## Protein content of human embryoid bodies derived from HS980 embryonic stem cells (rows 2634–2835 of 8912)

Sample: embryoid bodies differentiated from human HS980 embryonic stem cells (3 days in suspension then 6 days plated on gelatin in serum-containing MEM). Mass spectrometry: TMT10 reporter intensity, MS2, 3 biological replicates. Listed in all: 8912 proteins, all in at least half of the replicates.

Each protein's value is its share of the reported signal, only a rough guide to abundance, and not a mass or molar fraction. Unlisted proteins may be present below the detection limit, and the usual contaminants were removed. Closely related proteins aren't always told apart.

| gene | accession | amount (ppm) |
| --- | --- | --- |
| NFU1 | Q9UMS0 | 98 |
| H2AZ2/H2AZ1 | Q71UI9 | 98 |
| KIF1B | O60333 | 98 |
| MRPS27 | Q92552 | 98 |
| STAP2 | Q9UGK3 | 98 |
| KIF20B | Q96Q89 | 98 |
| TCEAL4 | Q96EI5 | 98 |
| RALBP1 | Q15311 | 98 |
| SLAIN2 | Q9P270 | 98 |
| VAMP3 | Q15836 | 97 |
| RABL6 | Q3YEC7 | 97 |
| RABEP2 | Q9H5N1 | 97 |
| DLG5 | Q8TDM6 | 97 |
| CDC42EP4 | Q9H3Q1 | 97 |
| FOCAD | Q5VW36 | 97 |
| ECT2 | Q9H8V3 | 97 |
| ATL2 | Q8NHH9 | 97 |
| PDLIM2 | Q96JY6 | 97 |
| ECE1 | P42892 | 97 |
| ZNF622 | Q969S3 | 97 |
| FANCD2 | Q9BXW9 | 97 |
| PIK3R4 | Q99570 | 97 |
| GSN | P06396 | 97 |
| CKMT1A | P12532 | 97 |
| LRRN4 | Q8WUT4 | 97 |
| CAMSAP3 | Q9P1Y5 | 97 |
| URB1 | O60287 | 97 |
| FERMT1 | Q9BQL6 | 97 |
| ZNF852 | Q6ZMS4 | 97 |
| CHP1 | Q99653 | 97 |
| SMC5 | Q8IY18 | 97 |
| COX5B | P10606 | 97 |
| SERPINB1 | P30740 | 97 |
| CHMP2A | O43633 | 96 |
| HACD3 | Q9P035 | 96 |
| MRPS22 | P82650 | 96 |
| ZNF318 | Q5VUA4 | 96 |
| WDR26 | Q9H7D7 | 96 |
| MANF | P55145 | 96 |
| KRI1 | Q8N9T8 | 96 |
| CD99 | P14209 | 96 |
| JARID2 | Q92833 | 96 |
| ITGA5 | P08648 | 96 |
| SNX27 | Q96L92 | 96 |
| UBLCP1 | Q8WVY7 | 96 |
| CNBP | P62633 | 96 |
| BTF3L4 | Q96K17 | 96 |
| VTI1B | Q9UEU0 | 96 |
| CCDC93 | Q567U6 | 96 |
| SPR | P35270 | 96 |
| SEPTIN5 | Q99719 | 96 |
| MAPK3 | P27361 | 96 |
| ALDH1L2 | Q3SY69 | 96 |
| PQBP1 | O60828 | 96 |
| CTCF | P49711 | 96 |
| DAAM1 | Q9Y4D1 | 96 |
| UBQLN1 | Q9UMX0 | 96 |
| ZNF281 | Q9Y2X9 | 96 |
| PSME3IP1 | Q9GZU8 | 96 |
| HS1BP3 | Q53T59 | 96 |
| PDPR | Q8NCN5 | 96 |
| QSER1 | Q2KHR3 | 96 |
| PPIL3 | Q9H2H8 | 96 |
| VPS13A | Q96RL7 | 96 |
| TRUB1 | Q8WWH5 | 95 |
| SEC11A | P67812 | 95 |
| SLC9A1 | P19634 | 95 |
| STAT2 | P52630 | 95 |
| TP53BP2 | Q13625 | 95 |
| RPS14 | P62263 | 95 |
| HINT1 | P49773 | 95 |
| TARS2 | Q9BW92 | 95 |
| PRSS23 | O95084 | 95 |
| HIP1R | O75146 | 95 |
| CHTF18 | Q8WVB6 | 95 |
| PRCP | P42785 | 95 |
| CDC42BPG | Q6DT37 | 95 |
| CC2D1B | Q5T0F9 | 95 |
| PRPF38B | Q5VTL8 | 95 |
| STON1 | Q9Y6Q2 | 95 |
| QNG1 | Q5T6V5 | 95 |
| NDUFB10 | O96000 | 95 |
| RRAS | P10301 | 95 |
| SORT1 | Q99523 | 95 |
| MED1 | Q15648 | 95 |
| FCHO2 | Q0JRZ9 | 95 |
| MAP2K2 | P36507 | 95 |
| WASF2 | Q9Y6W5 | 95 |
| DCXR | Q7Z4W1 | 95 |
| COG3 | Q96JB2 | 95 |
| URB2 | Q14146 | 94 |
| ZNF687 | Q8N1G0 | 94 |
| GIGYF1 | O75420 | 94 |
| CNPY2 | F8VXJ7 | 94 |
| INTS7 | Q9NVH2 | 94 |
| PLOD2 | O00469 | 94 |
| GNE | Q9Y223 | 94 |
| LUM | P51884 | 94 |
| CACTIN | Q8WUQ7 | 94 |
| PTGES2 | Q9H7Z7 | 94 |
| CCDC186 | Q7Z3E2 | 94 |
| CCDC88C | Q9P219 | 94 |
| NDUFAB1 | O14561 | 94 |
| VPS28 | Q9UK41 | 94 |
| EEFSEC | P57772 | 94 |
| RBPJ | Q06330 | 94 |
| ANO10 | Q9NW15 | 94 |
| PJA1 | Q8NG27 | 94 |
| ANAPC7 | Q9UJX3 | 94 |
| MRPL1 | Q9BYD6 | 93 |
| PATJ | Q8NI35 | 93 |
| TST | Q16762 | 93 |
| NELFCD | Q8IXH7 | 93 |
| CNOT2 | Q9NZN8 | 93 |
| CDK2 | P24941 | 93 |
| FNBP1 | Q96RU3 | 93 |
| MAGT1 | Q9H0U3 | 93 |
| NBN | O60934 | 93 |
| PRIM1 | P49642 | 93 |
| RWDD1 | Q9H446 | 93 |
| AAAS | Q9NRG9 | 93 |
| GNL1 | P36915 | 93 |
| OTUD4 | Q01804 | 93 |
| MFN2 | O95140 | 93 |
| MTMR6 | Q9Y217 | 93 |
| EIF2B1 | Q14232 | 93 |
| POLR3B | Q9NW08 | 93 |
| GTF2E2 | P29084 | 93 |
| UBXN1 | Q04323 | 93 |
| SEC24A | O95486 | 93 |
| EEF1A2 | Q05639 | 93 |
| INTS13 | Q9NVM9 | 93 |
| M0QYT0 | M0QYT0 | 93 |
| STK24 | Q9Y6E0 | 93 |
| CHEK2 | O96017 | 93 |
| SFN | P31947 | 93 |
| KIF3A | Q9Y496 | 93 |
| PRKAA1 | Q13131 | 93 |
| SLC39A10 | Q9ULF5 | 93 |
| SLIT3 | O75094 | 92 |
| PRPSAP1 | Q14558 | 92 |
| NBEAL2 | Q6ZNJ1 | 92 |
| RHOC | P08134 | 92 |
| CNOT10 | Q9H9A5 | 92 |
| PPP2R5A | Q15172 | 92 |
| KIDINS220 | Q9ULH0 | 92 |
| GTPBP1 | O00178 | 92 |
| FN3KRP | Q9HA64 | 92 |
| ABCD3 | P28288 | 92 |
| RPA2 | P15927 | 92 |
| LOXL2 | Q9Y4K0 | 92 |
| PALS1 | Q8N3R9 | 92 |
| PBXIP1 | Q96AQ6 | 92 |
| KANK4 | Q5T7N3 | 92 |
| GYG1 | P46976 | 92 |
| GTF3C3 | Q9Y5Q9 | 92 |
| RICTOR | Q6R327 | 92 |
| NAPG | Q99747 | 92 |
| DNAJB12 | Q9NXW2 | 92 |
| NDUFS3 | O75489 | 92 |
| BYSL | Q13895 | 92 |
| ISG20L2 | Q9H9L3 | 91 |
| NAA25 | Q14CX7 | 91 |
| RBM8A | Q9Y5S9 | 91 |
| NSD1 | Q96L73 | 91 |
| NUF2 | Q9BZD4 | 91 |
| LSG1 | Q9H089 | 91 |
| YTHDF1 | Q9BYJ9 | 91 |
| OCRL | Q01968 | 91 |
| PLPBP | O94903 | 91 |
| SNRPD3 | P62318 | 91 |
| MAPK14 | Q16539 | 91 |
| XPC | Q01831 | 91 |
| TCF25 | Q9BQ70 | 91 |
| C19orf53 | Q9UNZ5 | 91 |
| CCS | O14618 | 91 |
| TUBG1/TUBG2 | P23258 | 91 |
| MFN1 | Q8IWA4 | 91 |
| MRPL45 | Q9BRJ2 | 91 |
| PYM1 | Q9BRP8 | 91 |
| PRRC1 | Q96M27 | 91 |
| LEO1 | Q8WVC0 | 91 |
| CSNK1E | P49674 | 91 |
| TIMM13 | Q9Y5L4 | 91 |
| ACY1 | Q03154 | 91 |
| WDR46 | O15213 | 91 |
| RBPMS | Q93062 | 91 |
| PUS1 | Q9Y606 | 91 |
| GOSR1 | E9PCW1 | 91 |
| TAF15 | Q92804 | 91 |
| PPP4R2 | Q9NY27 | 91 |
| DUSP3 | P51452 | 90 |
| DBT | P11182 | 90 |
| PTCD3 | Q96EY7 | 90 |
| TIMM50 | Q3ZCQ8 | 90 |
| MIPEP | Q99797 | 90 |
| ARID1B | Q8NFD5 | 90 |
| RIPK1 | Q13546 | 90 |
| ARID4B | Q4LE39 | 90 |
| BLM | P54132 | 90 |
| COG1 | Q8WTW3 | 90 |
| ANXA8L1/ANXA8 | Q5VT79 | 90 |